Gallus gallus GALNT10 (Polypeptide N-acetylgalactosaminyltransferase)

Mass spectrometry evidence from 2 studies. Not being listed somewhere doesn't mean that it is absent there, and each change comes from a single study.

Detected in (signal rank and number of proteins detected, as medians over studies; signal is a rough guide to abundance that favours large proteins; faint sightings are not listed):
- chondrogenic micromass culture | no. 4000 of 5900 (1 study)

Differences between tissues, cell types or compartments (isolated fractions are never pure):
- migrasomes (collagen) vs cell body [Gallus gallus embryo cells]: 2.8x higher (n=3)
- migrasomes (trypsin) vs cell body [Gallus gallus embryo cells]: 2.2x higher (n=2)